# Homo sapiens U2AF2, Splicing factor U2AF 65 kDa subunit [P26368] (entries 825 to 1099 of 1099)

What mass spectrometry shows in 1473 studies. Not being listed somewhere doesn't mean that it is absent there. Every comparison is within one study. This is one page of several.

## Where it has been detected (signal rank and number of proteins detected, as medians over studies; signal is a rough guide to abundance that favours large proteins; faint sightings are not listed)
middle temporal gyrus  #2100 of 3200 (1 study)
sensorimotor cortex  #2200 of 3200 (1 study)
kidney cortex  #2600 of 4600 (2 studies, 2200 to 3100)
ABC-1 cells  #2200 of 3300 (1 study)
frontal cortex  #2400 of 3900 (4 studies, 1300 to 2900)
nasal mucosa  #2500 of 4000 (1 study)
sperm  #3300 of 6300 (2 studies, 2300 to 4400)
temporal artery  #2700 of 4200 (1 study)
K029A cells  #3800 of 6600 (1 study)

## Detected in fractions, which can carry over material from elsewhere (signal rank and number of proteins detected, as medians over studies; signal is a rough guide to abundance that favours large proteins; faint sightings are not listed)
BEAS-2B cells, nucleus  #55 of 3600 (1 study)
HEK293 cells, exported nanoparticle-condensate complexes  #51 of 2500 (1 study)
KBM-7 cells, chromatin  #90 of 3200 (1 study)
Jurkat cells, nucleus  #70 of 1900 (1 study)
HEK293 cells, chromatin  #120 of 4500 (1 study)
REH cells, nucleus  #73 of 1400 (1 study)
naive pluripotent stem cells, chromatin  #150 of 5600 (1 study)
IMR-90 cells, insoluble fraction  #210 of 7300 (1 study)
HAP1 cells, nucleus  #120 of 2400 (1 study)
pancreatic cancer cell lines, nucleus  #140 of 2800 (1 study)
U2OS cells, chromatin  #170 of 3600 (2 studies, 59 to 270)
HD-MB03 cells, nucleus  #130 of 2200 (1 study)
HEK293F cells, nucleus  #210 of 5100 (1 study)
HEK293 cells, Sarkosyl-soluble fraction  #170 of 3300 (1 study)
HEK293 cells, nucleoplasm  #180 of 3700 (2 studies, 160 to 210)
KU812 cells, RNA-binding proteome  #130 of 1400 (1 study)
MDS-L cells, nucleus  #170 of 2400 (1 study)
BLaER1 cells, chromatin  #250 of 4800 (1 study)
U2OS cells, nucleus  #180 of 2300 (2 studies, 61 to 310)
MCF7 cells, extracellular vesicles  #210 of 2600 (1 study)
rhabdomyosarcoma cells, membranes  #270 of 4500 (1 study)
MDA-MB-231 cells, nucleus  #280 of 4600 (1 study)
iPSC-derived cardiac fibroblast matrix, decellularized extracellular matrix  #320 of 5700 (1 study)
SU-DHL-5 cells, chromatin  #250 of 3400 (1 study)
virions (Zaire ebolavirus with Homo sapiens)  #250 of 3300 (1 study)
fibroblasts, nucleus  #370 of 6600 (1 study)
HEK293F cells, sucrose cushion pellet  #210 of 2000 (1 study)
fibroblasts, nucleus (Homo sapiens with Murine respirovirus)  #380 of 6600 (1 study)
HEK293T cells, FUS droplets  #230 of 2400 (1 study)
U2OS cells, microtubule-enriched residue  #280 of 2800 (1 study)
HEK293 cells, soluble fraction  #360 of 4300 (1 study)
Huh7 cells, polysomes (Homo sapiens with Dengue virus)  #160 of 880 (1 study)
HCT116 cells, nucleus  #310 of 3100 (4 studies, 85 to 590)
16HBE14o- cells, microvesicles  #350 of 3800 (1 study)
LS1034 cells, culture medium  #440 of 5700 (1 study)
engineered vascular tissue, ECM-enriched extract (guanidine)  #520 of 7800 (1 study)
Huh7 cells, nucleus  #380 of 4200 (1 study)
NALM-6 cells, SMA-resistant membranes  #140 of 580 (1 study)
K562 cells, NP-40-soluble fraction  #440 of 5400 (1 study)
SH-SY5Y cells, cell surface  #290 of 2300 (1 study)
fetal cortex cerebroids, soluble ECM fraction  #340 of 2800 (1 study)
HL-60 cells, SMA-resistant membranes  #240 of 1400 (1 study)
HEK293 cells, nucleus  #230 of 1200 (1 study)
RPE1 cells, DNA-protein cross-links  #320 of 2200 (1 study)
HCT116 cells, cytoplasm  #380 of 3000 (2 studies, 260 to 500)
THP-1 cells, culture medium  #310 of 2000 (1 study)
JEG-3 cells, extracellular vesicles (Homo sapiens with Zika virus)  #290 of 1600 (1 study)
C-33 A cells, cytoplasm  #340 of 2300 (1 study)
brain microvascular endothelial cells, extracellular vesicles (Homo sapiens with Escherichia coli)  #250 of 1200 (1 study)
RPE1 cells, chromatin  #500 of 4600 (1 study)
PANC-1 cells, culture medium  #400 of 2800 (1 study)
HCT116 cells, culture medium  #370 of 2500 (1 study)
foreskin fibroblasts, nucleus  #510 of 4500 (1 study)
HL-60 cells, nucleus  #280 of 1300 (1 study)
HEK293F cells, cytosol  #420 of 2900 (1 study)
KG-1a cells, SMA-resistant membranes  #400 of 2700 (1 study)
colorectal cancer organoids, culture medium  #480 of 3700 (1 study)
kidney organoids, cellular fraction  #510 of 4100 (1 study)
A549 cells, nucleus  #310 of 1500 (1 study)
HCC4018 cells, culture medium  #310 of 1500 (1 study)
pancreatic cancer cell lines, culture medium  #450 of 2900 (2 studies, 230 to 660)
Huh7 cells, polysomes (Homo sapiens with Zika virus)  #260 of 960 (1 study)
HCT116 cells, membranes  #510 of 3800 (1 study)
T128 cells, cell surface  #440 of 2800 (1 study)
OE21 cells, culture medium  #290 of 1200 (1 study)
kidney organoids, extracellular matrix  #500 of 3500 (1 study)
pancreatic cancer cell lines, cell surface  #530 of 3600 (1 study)
glioblastoma cells, culture medium  #430 of 2300 (2 studies, 370 to 500)
PC-3 cells, membranes  #610 of 4600 (1 study)
MDA-MB-231 cells, sheddome supernatant  #410 of 2100 (1 study)
MIA PaCa-2 cells, culture medium  #460 of 2600 (2 studies, 430 to 500)
Man-13 embryonic stem cells, culture medium  #440 of 2300 (1 study)
16HBE14o- cells, microvesicles (Homo sapiens with Mycobacteroides abscessus)  #620 of 4500 (1 study)
HEK293F cells, microsomes  #550 of 3500 (1 study)
SW480 cells, culture medium  #680 of 5100 (1 study)
JEG-3 cells, extracellular vesicles  #390 of 1600 (1 study)
breast cancer cell lines, culture medium  #370 of 1500 (1 study)
MEG-01 cells, secretome  #470 of 2300 (1 study)
16HBE14o- cells, extracellular vesicles  #330 of 1200 (1 study)
SiHa cells, cytoplasm  #460 of 2200 (1 study)
cerebral cortex, microvessels  #790 of 6100 (1 study)
engineered vascular tissue, soluble extract  #920 of 8100 (1 study)
KE-37 cells, centrosomes  #560 of 3000 (1 study)
Jurkat cells, extracellular vesicles  #680 of 4100 (2 studies, 670 to 700)
WI-26 fibroblasts, culture medium  #480 of 2000 (1 study)
HNSCC cell lines, culture medium  #600 of 3000 (1 study)
KM12L4a cells, culture medium  #570 of 2700 (1 study)
HF-TERT fibroblasts, cell surface (Homo sapiens with human cytomegalovirus)  #460 of 1700 (1 study)
SH-SY5Y cells, extracellular neuromelanin-like granules  #480 of 1900 (1 study)
Huh7 cells, cytoplasm  #850 of 5700 (1 study)
stomach, ultrafiltrate below 10 kDa  #470 of 1700 (1 study)
brain microvessels, microvessels  #460 of 1600 (1 study)
pancreatic ductal adenocarcinoma cells, secretome  #640 of 3100 (1 study)
retina, lysis buffer extract  #770 of 4400 (1 study)
HEK293F cells, cytoplasm  #880 of 5700 (1 study)
lung cancer cell lines, culture medium  #740 of 4100 (1 study)
NCCIT cells, membranes  #680 of 3400 (1 study)
fetal cortex cerebroids, cellular CHAPS-soluble fraction  #610 of 2700 (1 study)
HEK293 cells, mitochondria  #990 of 6900 (3 studies, 770 to 1300)
HEK293 cells, cytosol  #740 of 3500 (1 study)
foreskin fibroblasts, cytoplasm  #960 of 5900 (1 study)
BxPC-3 cells, culture medium  #640 of 2600 (1 study)
LoVo cells, culture medium  #590 of 2100 (1 study)
HCT116 cells, mitochondria  #670 of 2700 (1 study)
colorectal cancer cell lines, culture medium  #830 of 4100 (1 study)
3D bone model, culture medium  #640 of 2300 (1 study)
HIPEC cells, extracellular vesicles (Homo sapiens with Human betaherpesvirus 5)  #640 of 2300 (1 study)
COLO 205 cells, culture medium  #650 of 2200 (1 study)
NGP cells, plasma membrane  #1000 of 5500 (1 study)
MDA-MB-231 cells, culture medium  #740 of 2700 (1 study)
H1299 cells, nuclear inclusions  #820 of 3300 (1 study)
IMR-90 cells, soluble fraction  #1200 of 7100 (1 study)
cancer-associated fibroblasts, culture medium  #960 of 4100 (1 study)
neuroblastoma xenograft, plasma membrane  #1000 of 4500 (1 study)
retina, RIPA buffer extract  #1000 of 4600 (1 study)
iPSC-derived astrocytes, culture medium  #870 of 3100 (1 study)
MDA-MB-231 cells, membranes  #1100 of 4300 (1 study)
SK-N-AS cells, plasma membrane  #1100 of 4400 (1 study)
LAPC-4 cells, extracellular vesicles  #1200 of 5600 (1 study)
MDA-MB-231 cells, cytosol  #1100 of 4200 (1 study)
glioblastoma cells, mitochondria-associated membranes  #1500 of 7500 (1 study)
AMO-1 cells, cell surface  #980 of 3400 (1 study)
hippocampus, lysis buffer extract  #1100 of 4300 (1 study)
plasma cells, cell surface  #1000 of 3500 (1 study)
iPSC-derived astrocytes, extracellular vesicles (Homo sapiens with JC polyomavirus)  #1100 of 3600 (1 study)
vascular smooth muscle cells, extracellular vesicles  #1100 of 3900 (1 study)
SK-N-BE(2)-C cells, plasma membrane  #1500 of 4900 (1 study)
HBEC34-KT cells, culture medium  #1500 of 5000 (1 study)
A549 cells, early endosomes (Homo sapiens with Influenza A virus)  #2000 of 7400 (1 study)

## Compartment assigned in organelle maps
nucleus  U2OS cells, NCI-H1568 cells, NCI-H1975 cells, NCI-H2009 cells, NCI-H727 cells, HEK293 cells, SGBS adipocytes, SGBS preadipocytes, THP-1 cells, iNeurons
nucleosol  HCC827 cells, MCF7 cells, NCI-H322 cells

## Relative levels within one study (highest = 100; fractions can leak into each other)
PC-3 cells 100, RERF-LC-KJ cells 65, ABC-1 cells 24
embryoid bodies 100, induced pluripotent stem cells 79, foreskin fibroblasts 51
EOL-1 cells 100, UT-7 cells 98, PL-21 cells 93, U-937 cells 90, down to SKM-1 cells 50
COR-L24 cells 100, KYSE-270 cells 95, SU.86.86 cells 68, TT cells 42
fractions of trophectoderm stem cells: whole 100, nanovesicles 29
stromal vascular fraction 100, white adipose tissue 38, adipocytes 32
MM.1S cells extracellular vesicles 100, H929 cells extracellular vesicles 87, U266 cells extracellular vesicles 12
HPAC cells 100, MIA PaCa-2 cells 95, SW1990 cells 90, AsPC-1 cells 45, down to Panc 10.05 cells 33
HLF cells 100, HuH-1 cells 99, Hep3B cells 85, HepG2 cells 84, down to SNU-387 cells 49
PANC-1 cells 100, PANC-1 and stellate cell co-culture 72, pancreatic stellate cells 26
PANC-1 and stellate cell co-culture 100, PANC-1 cells 97, pancreatic stellate cells 45
gastric tumor tissue immune cells 100, gastric tumor tissue 67, gastric tumor stroma 39
fractions of neural stem cells: nucleus 100, whole 26, cytosol 14
fractions of HEK293T cells: whole 100, microsomes 72, REEP5-positive ER membrane vesicles 39
fractions of MDA-MB-231 cells: small extracellular vesicles 100, blebbisomes 42, large extracellular vesicles 40, motile vesicles 21

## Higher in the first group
CHIR99021 vs untreated, in concentrated conditioned medium of human bone marrow-derived multipotent stromal cells cultured in serum-free medium: 1.6x (n=4)
day 25 vs day 0 of differentiation, in human cerebral organoids derived from stem cells: 1.5x (n=4)
colorectal adenocarcinoma vs matched benign colonic mucosa, in colorectal adenocarcinoma tissue of colorectal cancer patients vs colonic mucosa of colorectal cancer patients: 2x (n=15)
Alzheimer's disease (Braak 4-6) vs non-demented controls (Braak 0-3), in frontal cortex tissue homogenates from human donors: 1.5x (n=30)
vaccinia virus infection (18 h) vs mock, in human HFFF-TERT fibroblasts, cell-surface glycoprotein enrichment: 1.8x (n=2)
Zika virus infection vs mock, in empty-vector control cells, in human Huh7.5 hepatoma cells transduced with lentivirus: 1.8x (n=4)
iPSC 201B7 vs parental dermal fibroblasts, in human induced pluripotent stem cells 201B7 vs human dermal fibroblasts HDF1388 in culture: 2.2x (n=3)
aneurysm tissue without thrombus vs control aorta, in infrarenal abdominal aorta tissue from human adults: 3.3x (n=5)
JC polyomavirus infection (day 14) vs mock infection, in small extracellular vesicles from the supernatant of human iPSC-derived astrocytes: 4x (n=4)
JC polyomavirus infection (day 21) vs mock infection, in small extracellular vesicles from the supernatant of human iPSC-derived astrocytes: 6.5x (n=4)
JC polyomavirus infection (day 28) vs mock infection, in small extracellular vesicles from the supernatant of human iPSC-derived astrocytes: 3.8x (n=4)
hepatocellular carcinoma tumor vs adjacent non-tumor tissue, in liver tissue from patients with hepatocellular carcinoma: 1.7x (n=124)
hepatocellular carcinoma tumor vs matched adjacent non-tumor tissue, in liver tissue of hepatocellular carcinoma patients: 1.6x (n=8)
large cell neuroendocrine carcinoma vs adenocarcinoma, in early-stage non-small cell lung cancer tumours: 1.3x (n=10)
100 nM crenolanib vs DMSO control, in extracellular vesicles secreted by human MOLM-14 acute myeloid leukemia cells: 1.4x (n=3)
neural progenitor cells vs pluripotent stem cells, in neural progenitor cells differentiated from human induced pluripotent stem cells vs human induced pluripotent stem cells: 1.7x (n=6)
CREB knockdown vs control, in human neuroblastoma cells: 2.1x (n=3)
acinar cell carcinoma vs normal, in formalin-fixed paraffin-embedded pancreas tissue from people: 1.5x (n=9)
pancreatoblastoma vs normal, in formalin-fixed paraffin-embedded pancreas tissue from people: 1.8x (n=9)
oxaliplatin vs untreated, both with OGT knockdown, in human SW620 colorectal cancer cells: 1.7x (n=3)
semantic dementia vs non-demented controls, in laser-microdissected grey matter of temporal cortex from human post-mortem brain: 1.9x (n=22)
TNF plus cycloheximide (24 h) vs before treatment, in culture supernatant of human THP-1 cells: 1.8x (n=4)
TNF plus Smac mimetic plus IDN-6556 (3 h) vs untreated, in culture supernatant of human U937 cells: 1.8x (n=4)

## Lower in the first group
EBV infection (14 days) vs uninfected, in primary B cells isolated from human peripheral blood and cultured: 1.3x (n=3)
adipogenic differentiation (14 days) vs undifferentiated, in human bone marrow-derived mesenchymal stromal cells expanded in culture: 1.6x (n=5)
cortical organoids (BrainPhys medium) vs undifferentiated iPSCs, in 10-week cortical organoids differentiated from human induced pluripotent stem cells vs human induced pluripotent stem cells (UCLiOO017-A-1 line): 2.1x (n=3)
Plasmax vs EMEM culture medium, in human CRL-1620 brain cancer cells: 1.8x (n=3)
3D bioreactor vs 2D plate culture, exomeres, in conditioned medium of human DiFi colorectal cancer cells: quantified only in Exomere 2D (n=3)
3D bioreactor vs 2D plate culture, supermeres, in conditioned medium of human DiFi colorectal cancer cells: 5.2x (n=3)
gefitinib-resistant HCC827/GR vs parental HCC827, in human HCC827 lung adenocarcinoma cells: 1.5x (n=3)
cysteine-free medium vs complete medium (24 h), in human HEK293T cells: 1.5x (n=4)
day 12 of hepatogenic differentiation vs day 0 undifferentiated, in human induced pluripotent stem cells undergoing hepatogenic differentiation: 1.7x (n=4)
day 12 of HC3X differentiation vs day 0 undifferentiated, in human induced pluripotent stem cells undergoing hepatogenic differentiation: 2.4x (n=4)
day 20 of HC3X differentiation vs day 0 undifferentiated, in human induced pluripotent stem cells undergoing hepatogenic differentiation: 2.5x (n=4)
ionizing radiation-induced senescence vs proliferating cells, in human hTERT RPE-1 retinal pigment epithelial cells: 1.9x (n=4)
day 7 vs day 0 of differentiation, in human imBMEP-A immortalized bone marrow erythroid progenitor cells: 1.6x (n=8)
replicative senescent vs proliferative, both ATP-supplemented, in NP-40-soluble fraction of human IMR90 lung fibroblasts: 1.5x (n=4)
day 2 vs day 0 of neuronal differentiation, in H9 human embryonic stem cells differentiating into induced neurons by NGN2 induction: 1.4x (n=2)
day 6 vs day 0 of neuronal differentiation, in H9 human embryonic stem cells differentiating into induced neurons by NGN2 induction: 1.3x (n=2)
9 days of differentiation vs undifferentiated iPSCs, in human iPSC-derived NGN2-induced glial-free excitatory neurons (igNeurons) differentiated from iPSCs: 1.6x (n=3)
day 40 neurons vs undifferentiated iPSCs, in human iPSC-derived NGN2-induced glial-free excitatory neurons (igNeurons) differentiated from iPSCs: 4.7x (n=3)
FAM134C-GFP rescue vs double knockout without rescue, in human H9 embryonic stem cell-derived induced neurons at day 12 of differentiation: 1.5x (n=3)
day 14 of neuronal induction vs undifferentiated iPSCs, in human iPSC-derived cells carrying doxycycline-inducible NGN2, cultured feeder-free: 1.8x (n=3)
day 60 vs day 5 of maturation, cTnC D65A mutant, in human iPSC-derived cardiomyocytes: 4.1x (n=3)
day 14 of neuronal differentiation vs undifferentiated iPSCs, in human KOLF2.1J iPSCs differentiated into neurons in culture: 1.7x (n=5)
day 21 of neuronal differentiation vs undifferentiated iPSCs, in human KOLF2.1J iPSCs differentiated into neurons in culture: 1.9x (n=5)
day 28 of neuronal differentiation vs undifferentiated iPSCs, in human KOLF2.1J iPSCs differentiated into neurons in culture: 1.8x (n=5)
day 21 of differentiation vs day 0 iPSCs, in human Ff-I01 iPSCs differentiated into hepatocyte-like cells in 2D culture: 1.5x (n=3)
MYLIP knockdown vs non-targeting control, in lysosomes isolated by Lyso-IP from human K562 CRISPRi cells (total lysosomal extract): 1.6x (n=3)
ATP6V1E1 knockdown vs non-targeting control, in lysosomes isolated by Lyso-IP from human K562 CRISPRi cells (total lysosomal extract): 2.5x (n=3)
RUNX1 depletion vs control, in RNA-crosslinked protein interphase (OOPS) from human KU812 cells: 1.9x (n=3)
CL1-5 cell line vs CL1-0 cell line, in membrane proteins from human lung adenocarcinoma cell lines: 2.2x (n=3)
PLXNB2 siRNA knockdown vs control siRNA, both as clusters, in human MDA-MB-231 breast cancer cells: 2.2x (n=3)
palbociclib (7 days) vs DMSO, in serum-containing medium, in human MDA-MB-231 breast cancer cells: 1.8x (n=2)
palbociclib (7 days) vs DMSO, serum-free medium for the last 24 h, in human MDA-MB-231 breast cancer cells: 1.4x (n=3)
differentiation medium vs proliferation medium, in immortalized human skeletal muscle cells (7304.1 line) in differentiation medium vs immortalized human skeletal muscle cells (7304.1 line) in proliferation medium: 2.5x (n=3)
wheldone (1 µM, 24 h) vs DMSO, in human OV231 ovarian cancer cells: 1.6x (n=3)
day 8 vs day 0 of neuronal induction, 2D culture, in human ReNcell neural stem cells differentiated into neurons: 1.4x (n=2)
day 18 vs day 0 of neuronal induction, 2D culture, in human ReNcell neural stem cells differentiated into neurons: 1.7x (n=2)
day 8 vs day 0 of neuronal induction, 3D culture, in human ReNcell neural stem cells differentiated into neurons: 1.5x (n=2)
day 18 vs day 0 of neuronal induction, 3D culture, in human ReNcell neural stem cells differentiated into neurons: 2.1x (n=2)
lytic reactivation vs latent, both UV-crosslinked, in XRNAX interphase extracts from KSHV-infected human TREx-BCBL1-RTA cells: 1.7x (n=2)
U266 EVs vs MM.1s EVs, in extracellular vesicles from human U266 multiple myeloma cells vs extracellular vesicles from human MM.1s multiple myeloma cells: 6.6x (n=3)
aging vs control, in human WI-38 fibroblast cells: 1.9x

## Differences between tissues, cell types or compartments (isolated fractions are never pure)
embryonal carcinoma cells vs foreskin fibroblasts, in Homo sapiens: 1.8x higher (n=3)
primary adipocytes vs stromal vascular fraction, in Homo sapiens: 2.6x lower (n=7)
nucleus vs cytosol, resting cells, in Homo sapiens CD4+ T cells: 3.8x higher (n=3)
isolated cerebral vessels vs bulk cortical tissue, in cortical brain tissue of healthy adult humans: 2x higher (n=4)
nucleus vs cytoplasm in mock-infected cells, in Homo sapiens cultured cells: 15x higher (n=4)
exomeres vs extracellular vesicle pellet, 3D culture, in conditioned medium of human DiFi colorectal cancer cells: quantified only in EV pellet 3D (n=3)
supermeres vs extracellular vesicle pellet, 3D culture, in conditioned medium of human DiFi colorectal cancer cells: 3.7x lower (n=3)
embryonic stem cells vs foreskin fibroblasts, in Homo sapiens: 1.9x higher (n=3)
fibroblasts vs iPSCs, in Homo sapiens: 1.5x lower (n=3)
foreskin fibroblasts vs H9 embryonic stem cells, in Homo sapiens: 1.5x lower (n=3)
foreskin fibroblasts vs HS980 embryonic stem cells, in Homo sapiens: 1.4x lower (n=3)
nuclear vs cytoplasmic fraction, mock-infected, in Homo sapiens foreskin fibroblasts: 2.7x higher (n=3)
red HAVOC partition vs bulk section, in FFPE IDH-wild-type glioblastoma tissue sections: 1.5x higher (n=3)
plasma membrane vs crude membrane in hCMEC/D3 cells, in Homo sapiens hCMEC/D3 cells: 1.6x lower (n=3)
nuclear fraction vs cytoplasmic fraction, in Homo sapiens HEK293F cells: 5.8x higher (n=4)
microsomes vs cell lysate, in human HEK293T cells expressing cleavable epitope-tagged REEP5: 1.5x lower (n=3)
microsomes vs cell lysate, in human HEK293T cells expressing cleavable epitope-tagged SEC61b: 1.4x lower (n=3)
HUVECs vs iPSCs, in Homo sapiens: 1.9x lower (n=3)
neurites vs somata, wild-type ZNF804A, in Homo sapiens iPSC-derived cortical neurons: 2x lower (n=5)
CD44-negative GLAST-negative oligodendrocyte-like cells vs CD44-positive GLAST-positive astrocyte-like cells, in sorted cells of the IDH1-mutant astrocytoma-derived line LGG275 after growth factor withdrawal: 2x higher (n=3)
liver sinusoidal endothelial cells vs hepatocytes, in Homo sapiens: 1.7x higher (n=3)
MoVes vs small EVs, in extracellular vesicles from human MDA-MB-231 breast cancer cells: 4.7x lower (n=3)
nucleus vs whole cell input, in human neural stem cells: 3.7x higher (n=4)
nucleus vs cytosol, in human neural stem cells: 6.9x higher (n=4)
stroma vs tumor epithelium, in Homo sapiens: 2.5x lower (n=15)
RKO cells vs iPSCs, in Homo sapiens: 1.5x lower (n=3)
small extracellular vesicles vs cell lysate, in human SW480 colorectal cancer cells: quantified only in SW480 lysate (n=3)
large extracellular vesicles vs cell lysate, in human SW480 colorectal cancer cells: 13x lower (n=3)
small membrane-bound remnants vs cell lysate, in human SW480 colorectal cancer cells: 4.6x lower (n=3)
small membrane-bound remnants vs cell lysate, in human SW620 colorectal cancer cells: 8x lower (n=3)
extruded nanovesicles vs whole cell lysate, in Homo sapiens trophectoderm stem cells: 4.1x lower (n=5)
whole adipose tissue vs stromal vascular fraction, in Homo sapiens: 2x lower (n=7)

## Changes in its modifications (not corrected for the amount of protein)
K413 acetylation (P26368): HDAC3 knockout with catalytically inactive HDAC3 vs wild type, in human HAP1 cells: 1.6x higher (n=3)
K462 acetylation (P26368): HDAC3 knockout with catalytically inactive HDAC3 vs wild type, in human HAP1 cells: 1.3x higher (n=3)
S2 phosphorylation (P26368): CT45 siRNA vs control siRNA, untreated, in human 59M ovarian cancer cells: 2.2x lower (n=4)
S2 phosphorylation (P26368): CT45 siRNA vs control siRNA, carboplatin, in human 59M ovarian cancer cells: 1.6x lower (n=4)
S2 phosphorylation (P26368): mavacamten vs DMSO control, in human cardiac organoids derived from pluripotent stem cells in culture: 27x lower (n=4)
S2 phosphorylation (P26368): nifedipine vs DMSO control, in human cardiac organoids derived from pluripotent stem cells in culture: 4.9x lower (n=4)
S2 phosphorylation (P26368): cardiac progenitor cell EVs (30 min) vs PBS, in human HMEC-1 microvascular endothelial cells: 1.5x lower (n=3)
S2 phosphorylation (P26368): doxycycline-induced KRAS G12D vs vehicle, in human iPSC-derived alveolar epithelial type 2 cells carrying doxycycline-inducible KRAS G12D: 1.4x lower (n=4)
S2 phosphorylation (P26368): cisplatin for 24 h vs untreated, V5-CT45 cells, in human OVCAR5 ovarian cancer cells: 2.3x lower (n=4)
S2 phosphorylation (P26368): LB-100 (4 µM, 12 h) vs untreated, in human SW-480 colorectal adenocarcinoma cells: 1.6x lower (n=4)
S79 phosphorylation (P26368): CT45 siRNA vs control siRNA, carboplatin, in human 59M ovarian cancer cells: 1.9x lower (n=4)
S79 phosphorylation (P26368): monkeypox virus infection (24 h) vs mock, in human foreskin fibroblast HFF-1 cells: 2.4x lower (n=5)
S79 phosphorylation (P26368): P3H1 siRNA vs control siRNA, in human MIA PaCa-2 pancreatic cancer cells: 5.3x higher (n=3)
S79 phosphorylation (P26368): USP7 inhibitor (2 h) vs untreated, in human retinal pigment epithelial cells: 1.3x lower (n=3)
S79 phosphorylation (P26368): USP7 inhibitor (4 h) vs untreated, in human retinal pigment epithelial cells: 1.3x lower (n=2)
S79 phosphorylation (P26368): okadaic acid vs untreated, in human retinal pigment epithelial cells: 1.4x lower (n=3)
S79 phosphorylation (P26368): SCF (8 min) vs untreated, in human skin-derived mast cells cultured from skin: 2.2x lower (n=3)
S79 phosphorylation (P26368): SCF (30 min) vs untreated, in human skin-derived mast cells cultured from skin: 2.4x lower (n=3)
S79 phosphorylation (P26368): SCF (8 min) vs untreated, in human skin-derived mast cells cultured from foreskin tissue: 2.2x lower (n=3)
S79 phosphorylation (P26368): SCF (30 min) vs untreated, in human skin-derived mast cells cultured from foreskin tissue: 2.4x lower (n=3)
T126 phosphorylation (P26368): 10% serum (10 min) vs untreated, in human cardiac myocytes (HCM) in culture: 65x lower (n=4)
T126 phosphorylation (P26368): vvDD-IL2 vaccinia virus infection vs mock, in human PANC-1 pancreatic carcinoma cells: 1.3x lower (n=4)
T133 phosphorylation (P26368): SCF (8 min) vs untreated, in human skin-derived mast cells cultured from skin: 3.3x higher (n=3)
T133 phosphorylation (P26368): SCF (8 min) vs untreated, in human skin-derived mast cells cultured from foreskin tissue: 3.3x higher (n=3)